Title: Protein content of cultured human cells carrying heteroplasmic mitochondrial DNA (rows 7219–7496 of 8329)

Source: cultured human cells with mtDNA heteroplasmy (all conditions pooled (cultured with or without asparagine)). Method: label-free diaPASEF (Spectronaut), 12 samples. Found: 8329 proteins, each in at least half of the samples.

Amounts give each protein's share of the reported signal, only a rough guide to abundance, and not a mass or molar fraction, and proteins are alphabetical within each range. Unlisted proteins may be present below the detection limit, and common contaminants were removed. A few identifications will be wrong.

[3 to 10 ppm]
A0A2R8Y3M9 Complement factor I
A0A5C2FX88 IGL c1591_light_IGKV2-30_IGKJ4
A8K8D3 cDNA FLJ77372, highly similar to Homo sapiens SUMO/sentrin specific peptidase family member 8 (SENP8), mRNA
A8K8V8 cDNA FLJ76444
AARSD1 Alanyl-tRNA editing protein Aarsd1
ABHD5 1-acylglycerol-3-phosphate O-acyltransferase ABHD5
ACYP2 Acylphosphatase-2
ADGRL2 Adhesion G protein-coupled receptor L2
AK6 Adenylate kinase isoenzyme 6
AKAP5 A-kinase anchor protein 5
ANGEL2 Protein angel homolog 2
ANKRD12 Ankyrin repeat domain-containing protein 12
ANKRD27 Ankyrin repeat domain-containing protein 27
APAF1 Apoptotic protease-activating factor 1
APBA1 Amyloid-beta A4 precursor protein-binding family A member 1
APLF Aprataxin and PNK-like factor
ARG2 Arginase-2, mitochondrial
ARHGAP42 Rho GTPase-activating protein 42
ARHGEF35 Rho guanine nucleotide exchange factor 35
ARHGEF37 Rho guanine nucleotide exchange factor 37
ARRB2 Beta-arrestin-2
ATP6V0A4 V-type proton ATPase 116 kDa subunit a 4
B2RCM3 Calpain-2 catalytic subunit
B3GALNT2 UDP-GalNAc:beta-1,3-N-acetylgalactosaminyltransferase 2
BACH1 Transcription regulator protein BACH1
BARD1 BRCA1-associated RING domain protein 1
BDH2 Dehydrogenase/reductase SDR family member 6
BID BH3-interacting domain death agonist
BLM RecQ-like DNA helicase BLM
BLOC1S3 Biogenesis of lysosome-related organelles complex 1 subunit 3
BLZF1 Golgin-45
C11orf54 Ester hydrolase C11orf54
C19orf53 Chromosome 19 open reading frame 53
C1orf21 Uncharacterized protein C1orf21
C9orf72 Guanine nucleotide exchange factor C9orf72
C9orf85 Uncharacterized protein C9orf85
CAMK2B Calcium/calmodulin-dependent protein kinase type II subunit beta
CASP2 Caspase-2
CCDC106 Coiled-coil domain-containing protein 106
CCDC77 Coiled-coil domain-containing protein 77
CCDC82 Coiled-coil domain-containing protein 82
CCN3 CCN family member 3
CD164 Sialomucin core protein 24
CDC45 Cell division control protein 45 homolog
CDCA2 Cell division cycle-associated protein 2
CDK8 Cyclin-dependent kinase 8
CERS1 Ceramide synthase 1
CFAP97 Cilia- and flagella-associated protein 97
CHRDL1 Chordin-like protein 1
CIAO3 Cytosolic iron-sulfur assembly component 3
CLN6 Ceroid-lipofuscinosis neuronal protein 6
COMP Cartilage oligomeric matrix protein
COP1 E3 ubiquitin-protein ligase COP1
CRACD Capping protein-inhibiting regulator of actin dynamics
CREB3L1 Cyclic AMP-responsive element-binding protein 3-like protein 1
CSNK1G2 Casein kinase I isoform gamma-2
CTSO Cathepsin O
CTU1 Cytoplasmic tRNA 2-thiolation protein 1
DDIT4 DNA damage-inducible transcript 4 protein
DEAF1 Deformed epidermal autoregulatory factor 1 homolog
DENND11 DENN domain-containing protein 11
DENND2D DENN domain-containing protein 2D
DFFB DNA fragmentation factor subunit beta
DGKZ Diacylglycerol kinase zeta
DNMT3A DNA (cytosine-5)-methyltransferase 3A
DPH1 2-(3-amino-3-carboxypropyl)histidine synthase subunit 1
DPY19L3 Protein C-mannosyl-transferase DPY19L3
DSC2 Desmocollin-2
DSE Dermatan-sulfate epimerase
DTNBP1 Dysbindin
DUSP14 Dual specificity protein phosphatase 14
DXO Decapping and exoribonuclease protein
DYM Dymeclin
EBAG9 Receptor-binding cancer antigen expressed on SiSo cells
EDEM1 ER degradation-enhancing alpha-mannosidase-like protein 1
EEF2K Eukaryotic elongation factor 2 kinase
ELL2 RNA polymerase II elongation factor ELL2
ENKD1 Enkurin domain-containing protein 1
ESCO2 N-acetyltransferase ESCO2
EXTL2 Exostosin-like 2
FAM117B Protein FAM117B
FBH1 F-box DNA helicase 1
FBXO9 F-box only protein 9
FBXW5 F-box/WD repeat-containing protein 5
FER Tyrosine-protein kinase Fer
FERRY3 Ferry endosomal RAB5 effector complex subunit 3
FGGY FGGY carbohydrate kinase domain-containing protein
FHOD3 FH1/FH2 domain-containing protein 3
FIRRM FIGNL1-interacting regulator of recombination and mitosis
FMNL1 Formin-like protein 1
FOXJ3 Forkhead box protein J3
FOXS1 Forkhead box protein S1
FUT4 Alpha-(1,3)-fucosyltransferase 4
FZR1 Fizzy-related protein homolog
GABPB1 GA-binding protein subunit beta-1
GALK2 N-acetylgalactosamine kinase
GEN1 Flap endonuclease GEN homolog 1
GGPS1 Geranylgeranyl pyrophosphate synthase
GLRX Glutaredoxin-1
GMEB2 Glucocorticoid modulatory element-binding protein 2
GNB5 Guanine nucleotide-binding protein subunit beta-5
GSE1 Genetic suppressor element 1
GSKIP GSK3B-interacting protein
GSPT2 Eukaryotic peptide chain release factor GTP-binding subunit ERF3B
HAUS3 HAUS augmin-like complex subunit 3
HAUS7 HAUS augmin-like complex subunit 7
HBP1 HMG box-containing protein 1
HIVEP2 Transcription factor HIVEP2
HJURP Holliday junction recognition protein
ICE1 Little elongation complex subunit 1
IFIT3 Interferon-induced protein with tetratricopeptide repeats 3
IFT122 Intraflagellar transport protein 122 homolog
JAK2 Tyrosine-protein kinase JAK2
KCTD3 BTB/POZ domain-containing protein KCTD3
KIF3B Kinesin-like protein KIF3B
KLF4 Krueppel-like factor 4
KLF7 Krueppel-like factor 7
KLHDC2 Kelch domain-containing protein 2
KLHL21 Kelch-like protein 21
KPNA5 Importin subunit alpha-6
KRBA1 Protein KRBA1
LENG1 Leukocyte receptor cluster member 1
LENG9 Leukocyte receptor cluster member 9
LLGL2 LLGL scribble cell polarity complex component 2
LPIN2 Phosphatidate phosphatase LPIN2
LTBR Tumor necrosis factor receptor superfamily member 3
MADD MAP kinase-activating death domain protein
MBP Myelin basic protein
MBTPS1 Membrane-bound transcription factor site-1 protease
MCL1 Induced myeloid leukemia cell differentiation protein Mcl-1
MED18 Mediator of RNA polymerase II transcription subunit 18
MELK Maternal embryonic leucine zipper kinase
MEX3D RNA-binding protein MEX3D
MFSD14B Hippocampus abundant transcript-like protein 1
MIB2 E3 ubiquitin-protein ligase MIB2
MINDY1 Ubiquitin carboxyl-terminal hydrolase MINDY-1
MKS1 Tectonic-like complex member MKS1
MN1 Transcriptional activator MN1
MTCH1 Mitochondrial carrier homolog 1
MTHFSD Methenyltetrahydrofolate synthase domain-containing protein
MVB12B Multivesicular body subunit 12B
MYSM1 Deubiquitinase MYSM1
NAA16 N-alpha-acetyltransferase 16, NatA auxiliary subunit
NANP N-acylneuraminate-9-phosphatase
NAT1 Arylamine N-acetyltransferase 1
NCOA4 Nuclear receptor coactivator 4
NEIL2 Endonuclease 8-like 2
NEU3 Sialidase-3
NFIL3 Nuclear factor interleukin-3-regulated protein
NHSL1 NHS-like protein 1
NME4 Nucleoside diphosphate kinase, mitochondrial
NR2F1 COUP transcription factor 1
NSMCE2 E3 SUMO-protein ligase NSE2
NSUN3 tRNA (cytosine(34)-C(5))-methyltransferase, mitochondrial
NTNG1 Netrin-G1
NUDT12 NAD-capped RNA hydrolase NUDT12
NUDT15 Nucleotide triphosphate diphosphatase NUDT15
OFD1 Centriole and centriolar satellite protein OFD1
OSBPL2 Oxysterol-binding protein-related protein 2
OSBPL7 Oxysterol-binding protein-related protein 7
OSCP1 Protein OSCP1
OXLD1 Oxidoreductase-like domain-containing protein 1
P4HA3 Prolyl 4-hydroxylase subunit alpha-3
PAN2 PAN2-PAN3 deadenylation complex catalytic subunit PAN2
PAQR5 Membrane progestin receptor gamma
PARD6B Partitioning defective 6 homolog beta
PATL1 Protein PAT1 homolog 1
PBLD Phenazine biosynthesis-like domain-containing protein
PCGF1 Polycomb group RING finger protein 1
PCGF6 Polycomb group RING finger protein 6
PEAR1 Platelet endothelial aggregation receptor 1
PGAP4 GPI-N-acetylgalactosamine transferase PGAP4
PHF19 PHD finger protein 19
PHKG2 Phosphorylase b kinase gamma catalytic chain, liver/testis isoform
PIBF1 Progesterone-induced-blocking factor 1
PINK1 Serine/threonine-protein kinase PINK1, mitochondrial
PIP5K1C Phosphatidylinositol 4-phosphate 5-kinase type-1 gamma
PJA1 E3 ubiquitin-protein ligase Praja-1
PJA2 E3 ubiquitin-protein ligase Praja-2
PLEKHO1 Pleckstrin homology domain-containing family O member 1
PMS1 PMS1 protein homolog 1
PODXL2 Podocalyxin-like protein 2
POLR2K DNA-directed RNA polymerases I, II, and III subunit RPABC4
PPP1R35 Protein phosphatase 1 regulatory subunit 35
PPP1R37 Protein phosphatase 1 regulatory subunit 37
PRKAG2 5'-AMP-activated protein kinase subunit gamma-2
PRKD3 Serine/threonine-protein kinase D3
PRR14L Protein PRR14L
PRXL2C Peroxiredoxin-like 2C
PSD3 PH and SEC7 domain-containing protein 3
PTER N-acetyltaurine hydrolase
PXK PX domain-containing protein kinase-like protein
PXMP2 Peroxisomal membrane protein 2
Q6YPB0 Endoplasmic reticulum DnaJ/PDI fusion protein 3
Q6ZTE7 cDNA FLJ44731 fis, clone BRACE3025719, highly similar to Homo sapiens ring finger protein 22 (RNF22)
RAB28 Ras-related protein Rab-28
RAB3A Ras-related protein Rab-3A
RABAC1 Prenylated Rab acceptor protein 1
RAD51AP1 RAD51-associated protein 1
RAPGEF2 Rap guanine nucleotide exchange factor 2
RBFA Putative ribosome-binding factor A, mitochondrial
RBM41 RNA-binding protein 41
RC3H1 Roquin-1
REPS2 RalBP1-associated Eps domain-containing protein 2
REST RE1-silencing transcription factor
RGS20 Regulator of G-protein signaling 20
RIDA 2-iminobutanoate/2-iminopropanoate deaminase
RNASEL 2-5A-dependent ribonuclease
RNF149 E3 ubiquitin-protein ligase RNF149
RNF181 E3 ubiquitin-protein ligase RNF181
RNPC3 RNA-binding region-containing protein 3
SAP30 Histone deacetylase complex subunit SAP30
SDHAF1 Succinate dehydrogenase assembly factor 1, mitochondrial
SEC14L1 SEC14-like protein 1
SEC61A2 Protein transport protein Sec61 subunit alpha isoform 2
SEMA4D Semaphorin-4D
SGSH N-sulphoglucosamine sulphohydrolase
SHARPIN Sharpin
SIRT7 NAD-dependent protein deacetylase sirtuin-7
SIX5 Homeobox protein SIX5
SLC22A4 Solute carrier family 22 member 4
SLC25A51 Mitochondrial nicotinamide adenine dinucleotide transporter SLC25A51
SLC2A10 Solute carrier family 2, facilitated glucose transporter member 10
SLC35A1 CMP-sialic acid transporter
SLC35E2B Solute carrier family 35 member E2B
SLC38A9 Neutral amino acid transporter 9
SLC5A3 Sodium/myo-inositol cotransporter
SMCR8 Guanine nucleotide exchange protein SMCR8
SMIM8 Small integral membrane protein 8
SMUG1 Single-strand selective monofunctional uracil DNA glycosylase
SNAPC1 snRNA-activating protein complex subunit 1
SNRNP48 U11/U12 small nuclear ribonucleoprotein 48 kDa protein
SNX21 Sorting nexin-21
SS18 Protein SSXT
SS18L2 SS18-like protein 2
SSH2 Protein phosphatase Slingshot homolog 2
ST6GAL1 Beta-galactoside alpha-2,6-sialyltransferase 1
STK16 Serine/threonine-protein kinase 16
TANC2 Protein TANC2
TBC1D22B TBC1 domain family member 22B
TCP11L2 T-complex protein 11-like protein 2
TECPR1 Tectonin beta-propeller repeat-containing protein 1
TECPR2 Tectonin beta-propeller repeat-containing protein 2
TFDP1 Transcription factor Dp-1
TFPI Tissue factor pathway inhibitor
TGIF1 Homeobox protein TGIF1
TIGD2 Tigger transposable element-derived protein 2
TLE4 Transducin-like enhancer protein 4
TLR3 Toll-like receptor 3
TM2D3 TM2 domain-containing protein 3
TMEM181 Transmembrane protein 181
TMEM67 Meckelin
TNRC6A Trinucleotide repeat-containing gene 6A protein
TRABD TraB domain-containing protein
TRAPPC14 Trafficking protein particle complex subunit 14
TRMT10A tRNA methyltransferase 10 homolog A
TSPAN13 Tetraspanin-13
TSPYL4 Testis-specific Y-encoded-like protein 4
TTC39C Tetratricopeptide repeat protein 39C
TTC5 Tetratricopeptide repeat protein 5
TUBE1 Tubulin epsilon chain
TXNDC11 Thioredoxin domain-containing protein 11
UBR2 E3 ubiquitin-protein ligase UBR2
UPF3A Regulator of nonsense transcripts 3A
UQCC4 Ubiquinol-cytochrome c reductase complex assembly factor 4
USP30 Ubiquitin carboxyl-terminal hydrolase 30
VPS13A Intermembrane lipid transfer protein VPS13A
WARS2 Tryptophan--tRNA ligase, mitochondrial
WIPF2 WAS/WASL-interacting protein family member 2
WNT5B Protein Wnt-5b
ZBTB7B Zinc finger and BTB domain-containing protein 7B
ZC3H10 Zinc finger CCCH domain-containing protein 10
ZDHHC3 Palmitoyltransferase ZDHHC3
ZFAND1 AN1-type zinc finger protein 1
ZFYVE27 Protrudin
ZNF362 Zinc finger protein 362
ZNF581 Zinc finger protein 581
ZNF777 Zinc finger protein 777